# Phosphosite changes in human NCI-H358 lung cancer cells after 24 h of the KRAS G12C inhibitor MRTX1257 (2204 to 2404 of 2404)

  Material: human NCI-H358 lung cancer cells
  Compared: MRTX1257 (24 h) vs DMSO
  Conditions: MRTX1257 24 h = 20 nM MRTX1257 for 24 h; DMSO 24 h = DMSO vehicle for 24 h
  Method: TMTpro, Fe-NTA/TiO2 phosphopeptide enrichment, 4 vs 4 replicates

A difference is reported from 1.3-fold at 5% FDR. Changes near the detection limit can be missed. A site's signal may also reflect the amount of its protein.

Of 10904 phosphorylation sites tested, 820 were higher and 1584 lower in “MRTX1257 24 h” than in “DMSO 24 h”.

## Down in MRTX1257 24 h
Gene	Site	Accession	Protein name	Fold
MKI67	S584	P46013	Proliferation marker protein Ki-67	1.4-fold
POLR1G	S128	O15446	DNA-directed RNA polymerase I subunit RPA34	1.4-fold
ZC3H18	T796	Q86VM9	Zinc finger CCCH domain-containing protein 18	1.4-fold
SHARPIN	S165	Q9H0F6	Sharpin	1.4-fold
CAST	S243	P20810	Calpastatin	1.4-fold
CENPF	T2997	P49454	Centromere protein F	1.4-fold
KIF4A	T799	O95239	Chromosome-associated kinesin KIF4A	1.4-fold
TRA2A	S236	Q13595	Transformer-2 protein homolog alpha	1.4-fold
NSRP1	T275	Q9H0G5	Nuclear speckle splicing regulatory protein 1	1.4-fold
CLASP2	S327	O75122	CLIP-associating protein 2	1.4-fold
GBF1	S1781	Q92538	Golgi-specific brefeldin A-resistance guanine nucleotide exchange factor 1	1.4-fold
STMN1	S16	P16949	Stathmin	1.4-fold
HECTD1	T1760	Q9ULT8	E3 ubiquitin-protein ligase HECTD1	1.4-fold
CARMIL1	S1331	Q5VZK9	F-actin-uncapping protein LRRC16A	1.4-fold
BCLAF3	S402	A2AJT9	BCLAF1 and THRAP3 family member 3	1.4-fold
NUCKS1	T179	Q9H1E3	Nuclear ubiquitous casein and cyclin-dependent kinase substrate 1	1.4-fold
TACC3	T216	Q9Y6A5	Transforming acidic coiled-coil-containing protein 3	1.4-fold
CHTF18	S64	Q8WVB6	Chromosome transmission fidelity protein 18 homolog	1.4-fold
KNL1	S1773	Q8NG31	Outer kinetochore KNL1 complex subunit KNL1	1.4-fold
NPM1	S4	P06748	Nucleophosmin	1.4-fold
AKAP10	S52	O43572	A-kinase anchor protein 10, mitochondrial	1.4-fold
EIF4B	S93	P23588	Eukaryotic translation initiation factor 4B	1.4-fold
OCLN	T376	Q16625	Occludin	1.4-fold
RAPGEF6	S1094	Q8TEU7	Rap guanine nucleotide exchange factor 6	1.4-fold
TNRC6A	S337	Q8NDV7	Trinucleotide repeat-containing gene 6A protein	1.4-fold
MAP4K4	S580	O95819	Mitogen-activated protein kinase kinase kinase kinase 4	1.4-fold
CRYBG2	S610	Q8N1P7	Beta/gamma crystallin domain-containing protein 2	1.4-fold
ASXL2	S524	Q76L83	Putative Polycomb group protein ASXL2	1.4-fold
DDX10	S7	Q13206	Probable ATP-dependent RNA helicase DDX10	1.4-fold
ANKS1A	S589	Q92625	Ankyrin repeat and SAM domain-containing protein 1A	1.4-fold
EIF4ENIF1	S374	Q9NRA8	Eukaryotic translation initiation factor 4E transporter	1.4-fold
AHNAK	S210	Q09666	Neuroblast differentiation-associated protein AHNAK	1.4-fold
NFATC2	S737	Q13469	Nuclear factor of activated T-cells, cytoplasmic 2	1.4-fold
IWS1	S513	Q96ST2	Protein IWS1 homolog	1.4-fold
MARCKSL1	S22	P49006	MARCKS-related protein	1.4-fold
TNFAIP3	S645	P21580	Tumor necrosis factor alpha-induced protein 3	1.4-fold
CCDC86	S128	Q9H6F5	Coiled-coil domain-containing protein 86	1.4-fold
SAP30	S138	O75446	Histone deacetylase complex subunit SAP30	1.4-fold
TET3	S801	O43151	Methylcytosine dioxygenase TET3	1.4-fold
IRS1	S3	P35568	Insulin receptor substrate 1	1.4-fold
CCNB2	S92	O95067	G2/mitotic-specific cyclin-B2	1.4-fold
FLNA	S1533	P21333	Filamin-A	1.4-fold
SH3BP1	S695	Q9Y3L3	SH3 domain-binding protein 1	1.4-fold
GTSE1	S262	Q9NYZ3	G2 and S phase-expressed protein 1	1.4-fold
ASPH	S18	Q12797	Aspartyl/asparaginyl beta-hydroxylase	1.4-fold
DLGAP4	T915	Q9Y2H0	Disks large-associated protein 4	1.4-fold
RIPOR1	S732	Q6ZS17	Rho family-interacting cell polarization regulator 1	1.4-fold
JPT1	S88	Q9UK76	Jupiter microtubule associated homolog 1	1.4-fold
LEMD3	S331	Q9Y2U8	Inner nuclear membrane protein Man1	1.4-fold
KIF21A	S1212	Q7Z4S6	Kinesin-like protein KIF21A	1.4-fold
MAP2K2	T394	P36507	Dual specificity mitogen-activated protein kinase kinase 2	1.4-fold
PPP1R10	S313	Q96QC0	Serine/threonine-protein phosphatase 1 regulatory subunit 10	1.4-fold
LIMD1	S424	Q9UGP4	LIM domain-containing protein 1	1.4-fold
EIF2AK3	S1096	Q9NZJ5	Eukaryotic translation initiation factor 2-alpha kinase 3	1.4-fold
DUT	S99	P33316	Deoxyuridine 5'-triphosphate nucleotidohydrolase, mitochondrial	1.4-fold
SERBP1	S394	Q8NC51	SERPINE1 mRNA-binding protein 1	1.4-fold
WDR43	T394	Q15061	WD repeat-containing protein 43	1.4-fold
AHNAK	S559	Q09666	Neuroblast differentiation-associated protein AHNAK	1.4-fold
AHNAK	S570	Q09666	Neuroblast differentiation-associated protein AHNAK	1.4-fold
RTEL1	S779	Q9NZ71	Regulator of telomere elongation helicase 1	1.4-fold
DAP	S51	P51397	Death-associated protein 1	1.4-fold
TNKS1BP1	S178	Q9C0C2	182 kDa tankyrase-1-binding protein	1.4-fold
DGCR8	S95	Q8WYQ5	Microprocessor complex subunit DGCR8	1.4-fold
MAP1B	T1067	P46821	Microtubule-associated protein 1B	1.4-fold
GATAD2A	S546	Q86YP4	Transcriptional repressor p66-alpha	1.4-fold
HJURP	S473	Q8NCD3	Holliday junction recognition protein	1.4-fold
KIAA1671	S1488	Q9BY89	Uncharacterized protein KIAA1671	1.4-fold
MAP2	S788	P11137	Microtubule-associated protein 2	1.4-fold
USP36	S952	Q9P275	Ubiquitin carboxyl-terminal hydrolase 36	1.4-fold
ARFGEF2	S277	Q9Y6D5	Brefeldin A-inhibited guanine nucleotide-exchange protein 2	1.3-fold
FCHO2	S387	Q0JRZ9	F-BAR domain only protein 2	1.3-fold
SLC12A2	S940	P55011	Solute carrier family 12 member 2	1.3-fold
SLC12A2	S939	P55011	Solute carrier family 12 member 2	1.3-fold
GIPC1	S232	O14908	PDZ domain-containing protein GIPC1	1.3-fold
CHEK1	S331	O14757	Serine/threonine-protein kinase Chk1	1.3-fold
WDR62	S1144	O43379	WD repeat-containing protein 62	1.3-fold
TIAM1	S231	Q13009	Rho guanine nucleotide exchange factor TIAM1	1.3-fold
LARP1	S824	Q6PKG0	La-related protein 1	1.3-fold
REPS1	S272	Q96D71	RalBP1-associated Eps domain-containing protein 1	1.3-fold
RAB1A	S194	P62820	Ras-related protein Rab-1A	1.3-fold
CPSF7	S191	Q8N684	Cleavage and polyadenylation specificity factor subunit 7	1.3-fold
PPP1R18	S224	Q6NYC8	Phostensin	1.3-fold
ABL2	S620	P42684	Tyrosine-protein kinase ABL2	1.3-fold
BRD8	T175	Q9H0E9	Bromodomain-containing protein 8	1.3-fold
KIAA1671	S1695	Q9BY89	Uncharacterized protein KIAA1671	1.3-fold
NAB1	S328	Q13506	NGFI-A-binding protein 1	1.3-fold
ARHGAP39	S299	Q9C0H5	Rho GTPase-activating protein 39	1.3-fold
TTF2	S396	Q9UNY4	Transcription termination factor 2	1.3-fold
USP24	S1943	Q9UPU5	Ubiquitin carboxyl-terminal hydrolase 24	1.3-fold
TMF1	S77	P82094	TATA element modulatory factor	1.3-fold
DNAJC30	S39	Q96LL9	DnaJ homolog subfamily C member 30, mitochondrial	1.3-fold
ZBTB21	S411	Q9ULJ3	Zinc finger and BTB domain-containing protein 21	1.3-fold
SCEL	T112	O95171	Sciellin	1.3-fold
AKAP13	T953	Q12802	A-kinase anchor protein 13	1.3-fold
MYBL2	S241	P10244	Myb-related protein B	1.3-fold
TANC2	S1476	Q9HCD6	Protein TANC2	1.3-fold
SCLY	S129	Q96I15	Selenocysteine lyase	1.3-fold
AHCTF1	S1222	Q8WYP5	Protein ELYS	1.3-fold
RBL2	S1059	Q08999	Retinoblastoma-like protein 2	1.3-fold
ALG3	S11	Q92685	Dol-P-Man:Man(5)GlcNAc(2)-PP-Dol alpha-1,3-mannosyltransferase	1.3-fold
CRTC2	T458	Q53ET0	CREB-regulated transcription coactivator 2	1.3-fold
TERF2IP	S203	Q9NYB0	Telomeric repeat-binding factor 2-interacting protein 1	1.3-fold
ITPRID2	S318	P28290	Protein ITPRID2	1.3-fold
CHAF1A	S775	Q13111	Chromatin assembly factor 1 subunit A	1.3-fold
LMNA	S12	P02545	Prelamin-A/C	1.3-fold
CCDC88A	S1675	Q3V6T2	Girdin	1.3-fold
NRIP1	S518	P48552	Nuclear receptor-interacting protein 1	1.3-fold
CDCA2	S98	Q69YH5	Cell division cycle-associated protein 2	1.3-fold
COG1	S548	Q8WTW3	Conserved oligomeric Golgi complex subunit 1	1.3-fold
ZNF462	S350	Q96JM2	Zinc finger protein 462	1.3-fold
ZNF395	S248	Q9H8N7	Zinc finger protein 395	1.3-fold
TLK2	T78	Q86UE8	Serine/threonine-protein kinase tousled-like 2	1.3-fold
OSBPL8	T13	Q9BZF1	Oxysterol-binding protein-related protein 8	1.3-fold
CDR2L	S167	Q86X02	Cerebellar degeneration-related protein 2-like	1.3-fold
SMPD4	S792	Q9NXE4	Sphingomyelin phosphodiesterase 4	1.3-fold
CHEK1	S301	O14757	Serine/threonine-protein kinase Chk1	1.3-fold
NUP153	S209	P49790	Nuclear pore complex protein Nup153	1.3-fold
PEAK1	S730	Q9H792	Inactive tyrosine-protein kinase PEAK1	1.3-fold
IRS1	S1101	P35568	Insulin receptor substrate 1	1.3-fold
NUP153	T369	P49790	Nuclear pore complex protein Nup153	1.3-fold
CHTOP	T33	Q9Y3Y2	Chromatin target of PRMT1 protein	1.3-fold
HMGA1	S36	P17096	High mobility group protein HMG-I/HMG-Y	1.3-fold
THRAP3	S253	Q9Y2W1	Thyroid hormone receptor-associated protein 3	1.3-fold
MBD4	S387	O95243	Methyl-CpG-binding domain protein 4	1.3-fold
RBMX2	S216	Q9Y388	RNA-binding motif protein, X-linked 2	1.3-fold
NUMB	S438	P49757	Protein numb homolog	1.3-fold
SRGAP1	S497	Q7Z6B7	SLIT-ROBO Rho GTPase-activating protein 1	1.3-fold
HTT	S1862	P42858	Huntingtin	1.3-fold
SPEN	S1268	Q96T58	Msx2-interacting protein	1.3-fold
PKN1	S561	Q16512	Serine/threonine-protein kinase N1	1.3-fold
MFF	S157	Q9GZY8	Mitochondrial fission factor	1.3-fold
MIEF1	S59	Q9NQG6	Mitochondrial dynamics protein MIEF1	1.3-fold
PRR14L	S437	Q5THK1	Protein PRR14L	1.3-fold
YTHDF3	S2	Q7Z739	YTH domain-containing family protein 3	1.3-fold
LRRFIP1	S581	Q32MZ4	Leucine-rich repeat flightless-interacting protein 1	1.3-fold
SSRP1	S621	Q08945	FACT complex subunit SSRP1	1.3-fold
EIF2AK3	S1094	Q9NZJ5	Eukaryotic translation initiation factor 2-alpha kinase 3	1.3-fold
ATRX	S1995	P46100	Transcriptional regulator ATRX	1.3-fold
ZMYM6	S730	O95789	Zinc finger MYM-type protein 6	1.3-fold
CARMIL1	S1094	Q5VZK9	F-actin-uncapping protein LRRC16A	1.3-fold
MAP7D1	T371	Q3KQU3	MAP7 domain-containing protein 1	1.3-fold
CHORDC1	T199	Q9UHD1	Cysteine and histidine-rich domain-containing protein 1	1.3-fold
ZSWIM8	S567	A7E2V4	Zinc finger SWIM domain-containing protein 8	1.3-fold
NES	S905	P48681	Nestin	1.3-fold
NEK4	S461	P51957	Serine/threonine-protein kinase Nek4	1.3-fold
SRRM2	S1064	Q9UQ35	Serine/arginine repetitive matrix protein 2	1.3-fold
MGA	S534	Q8IWI9	MAX gene-associated protein	1.3-fold
TBC1D8B	S953	Q0IIM8	TBC1 domain family member 8B	1.3-fold
NUP35	T265	Q8NFH5	Nucleoporin NUP35	1.3-fold
FLYWCH2	S21	Q96CP2	FLYWCH family member 2	1.3-fold
SPAG9	T217	O60271	C-Jun-amino-terminal kinase-interacting protein 4	1.3-fold
CDC37L1	S32	Q7L3B6	Hsp90 co-chaperone Cdc37-like 1	1.3-fold
SEMA4B	S809	Q9NPR2	Semaphorin-4B	1.3-fold
ARHGEF26	S124	Q96DR7	Rho guanine nucleotide exchange factor 26	1.3-fold
TJP1	S1617	Q07157	Tight junction protein 1	1.3-fold
FLNB	S2481	O75369	Filamin-B	1.3-fold
RRP8	S176	O43159	Ribosomal RNA-processing protein 8	1.3-fold
KIF5B	S933	P33176	Kinesin-1 heavy chain	1.3-fold
EIF4EBP2	T70	Q13542	Eukaryotic translation initiation factor 4E-binding protein 2	1.3-fold
GTF3C1	S1653	Q12789	General transcription factor 3C polypeptide 1	1.3-fold
CENPF	S3054	P49454	Centromere protein F	1.3-fold
MCM10	T85	Q7L590	Protein MCM10 homolog	1.3-fold
BRME1	S370	Q0VDD7	Break repair meiotic recombinase recruitment factor 1	1.3-fold
CDCA3	T99	Q99618	Cell division cycle-associated protein 3	1.3-fold
BTBD7	T997	Q9P203	BTB/POZ domain-containing protein 7	1.3-fold
CEP43	S160	O95684	Centrosomal protein 43	1.3-fold
PRKAR1B	S3	P31321	cAMP-dependent protein kinase type I-beta regulatory subunit	1.3-fold
VASP	T284	P50552	Vasodilator-stimulated phosphoprotein	1.3-fold
PPP1R9A	S199	Q9ULJ8	Neurabin-1	1.3-fold
GPATCH4	S220	Q5T3I0	G patch domain-containing protein 4	1.3-fold
SLC19A1	S225	P41440	Reduced folate transporter	1.3-fold
TIAM1	S358	Q13009	Rho guanine nucleotide exchange factor TIAM1	1.3-fold
RAPH1	S1154	Q70E73	Ras-associated and pleckstrin homology domains-containing protein 1	1.3-fold
MAVS	S222	Q7Z434	Mitochondrial antiviral-signaling protein	1.3-fold
TP53BP1	T1609	Q12888	TP53-binding protein 1	1.3-fold
UBR4	S178	Q5T4S7	E3 ubiquitin-protein ligase UBR4	1.3-fold
MNAT1	S279	P51948	CDK-activating kinase assembly factor MAT1	1.3-fold
TEPSIN	S333	Q96N21	AP-4 complex accessory subunit Tepsin	1.3-fold
GAK	S780	O14976	Cyclin-G-associated kinase	1.3-fold
PTPN3	T490	P26045	Tyrosine-protein phosphatase non-receptor type 3	1.3-fold
HAUS6	S805	Q7Z4H7	HAUS augmin-like complex subunit 6	1.3-fold
IRS1	S270	P35568	Insulin receptor substrate 1	1.3-fold
SCEL	S292	O95171	Sciellin	1.3-fold
CHD2	S1728	O14647	Chromodomain-helicase-DNA-binding protein 2	1.3-fold
MIDEAS	S636	Q6PJG2	Mitotic deacetylase-associated SANT domain protein	1.3-fold
MELK	S505	Q14680	Maternal embryonic leucine zipper kinase	1.3-fold
SZRD1	S107	Q7Z422	SUZ RNA-binding domain-containing	1.3-fold
NFATC2IP	S234	Q8NCF5	NFATC2-interacting protein	1.3-fold
BRAP	S117	Q7Z569	BRCA1-associated protein	1.3-fold
TMEM201	T457	Q5SNT2	Transmembrane protein 201	1.3-fold
CAVIN1	T302	Q6NZI2	Caveolae-associated protein 1	1.3-fold
MAP1A	S1172	P78559	Microtubule-associated protein 1A	1.3-fold
KCNQ5	S457	Q9NR82	Potassium voltage-gated channel subfamily KQT member 5	1.3-fold
GTSE1	S480	Q9NYZ3	G2 and S phase-expressed protein 1	1.3-fold
LARP1	S631	Q6PKG0	La-related protein 1	1.3-fold
DSP	S1127	P15924	Desmoplakin	1.3-fold
BCAR3	S375	O75815	Breast cancer anti-estrogen resistance protein 3	1.3-fold
USP47	S1353	Q96K76	Ubiquitin carboxyl-terminal hydrolase 47	1.3-fold
PCBP2	S173	Q15366	Poly(rC)-binding protein 2	1.3-fold
RECQL4	S323	O94761	ATP-dependent DNA helicase Q4	1.3-fold
CWC22	S829	Q9HCG8	Pre-mRNA-splicing factor CWC22 homolog	1.3-fold